## Sbds – Ribosome maturation protein SBDS, Rattus norvegicus

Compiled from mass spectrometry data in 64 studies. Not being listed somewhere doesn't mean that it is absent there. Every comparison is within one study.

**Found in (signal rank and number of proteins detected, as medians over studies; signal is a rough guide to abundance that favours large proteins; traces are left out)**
• trigeminal ganglion; no. 870 of 4800 (1 study)
• oligodendrocyte precursor cells; no. 780 of 3400 (1 study)
• heart primordium; no. 1100 of 7200 (1 study)
• primitive heart tube; no. 1100 of 7100 (1 study)
• spinal cord; no. 1000 of 5500 (4 studies, 290 to 1700)
• lung; no. 1000 of 5100 (3 studies, 970 to 1400)
• NR8383 cells; no. 1200 of 6000 (1 study)
• PC12 cells; no. 870 of 2900 (2 studies, 790 to 960)
• lateral septum; no. 1200 of 3800 (1 study)
• cerebellar white matter; no. 1400 of 4900 (1 study)
• kidney tubules; no. 1600 of 5900 (1 study)
• kidney; no. 1400 of 4000 (6 studies, 1100 to 1600)
• INS-1 832/13 cells; no. 1200 of 3200 (1 study)
• C6 cells; no. 790 of 1300 (1 study)
• cerebellum molecular layer; no. 1600 of 5100 (1 study)
• glomerulus; no. 1800 of 6200 (1 study)
• heart; no. 1500 of 4200 (9 studies, middle half 1300 to 2100)
• cardiomyocytes; no. 1700 of 4700 (2 studies, 1100 to 2300)
• frontal cortex; no. 2000 of 6700 (1 study)
• spleen; no. 1300 of 2600 (1 study)
• right ventricle; no. 1900 of 5300 (1 study)
• biotube graft; no. 1000 of 1600 (1 study)
• testis; no. 1400 of 3000 (4 studies, 1100 to 1700)
• neurointermediate lobe of pituitary; no. 2300 of 7400 (2 studies, 2100 to 2400)
• heart left ventricle; no. 1600 of 3300 (4 studies, 1200 to 2200)
• hippocampus; no. 2400 of 8000 (3 studies, 1800 to 2900)
• left atrium; no. 2100 of 5600 (1 study)
• right atrium; no. 2100 of 5700 (1 study)
• prostate; no. 1700 of 3900 (1 study)
• R28 cells; no. 1800 of 4200 (1 study)
• skeletal muscle; no. 1500 of 2600 (2 studies, 1100 to 1800)
• submandibular gland; no. 2000 of 4700 (1 study)
• cultured neuronal cells; no. 2300 of 6300 (1 study)
• left ventricle; no. 2200 of 5400 (1 study)
• liver; no. 1900 of 3700 (7 studies, 1400 to 2200)
• RCS cells; no. 1800 of 3400 (1 study)
• INS-1E cells; no. 2500 of 6300 (2 studies, 1500 to 3500)
• brain; no. 1900 of 3400 (4 studies, 1700 to 2700)
• astrocytes; no. 2000 of 3700 (1 study)
• medial amygdala; no. 2400 of 4500 (1 study)
• spermatids; no. 2400 of 4200 (1 study)
• spermatocytes; no. 2400 of 4300 (1 study)
• cortical neurons; no. 2800 of 4700 (1 study)
• bone marrow mesenchymal stromal cells; no. 3500 of 7300 (1 study)
• INS-1 cells; no. 3000 of 5000 (1 study)
• Sertoli cells; no. 2900 of 4400 (1 study)

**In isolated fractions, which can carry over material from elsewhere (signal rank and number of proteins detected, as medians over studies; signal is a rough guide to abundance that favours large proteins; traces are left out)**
• brain, synaptic vesicles; no. 800 of 3200 (1 study)
• INS-1E cells, cytoplasm; no. 1600 of 6800 (1 study)

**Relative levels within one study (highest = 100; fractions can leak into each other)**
• fractions of INS-1E cells: cytoplasm 100, whole 28, membranes 10, nucleus 4

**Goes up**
• NHE6 knockout vs wild type [hippocampus of 8.5-month-old male rats]: 1.3× (n=7)
• 3 days of differentiation vs undifferentiated myoblasts [membrane-enriched fraction of rat L6 myoblast cell line differentiated into myotubes]: 1.6× (n=3)
• 7-day myotubes vs undifferentiated myoblasts [membrane-enriched fraction of rat L6 myoblast cell line differentiated into myotubes]: 2.3× (n=3)

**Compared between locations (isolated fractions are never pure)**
• cytoplasm vs total lysate [Rattus norvegicus INS-1E cells]: 2.4× higher (n=3)
• membrane fraction vs total lysate [Rattus norvegicus INS-1E cells]: 3.3× lower (n=3)
• nucleus vs total lysate [Rattus norvegicus INS-1E cells]: 7.9× lower (n=3)
• leg muscle vs kidney [Rattus norvegicus]: 1.5× lower (n=4)
• testis vs liver, both fresh frozen [Rattus norvegicus]: 1.9× higher (n=4)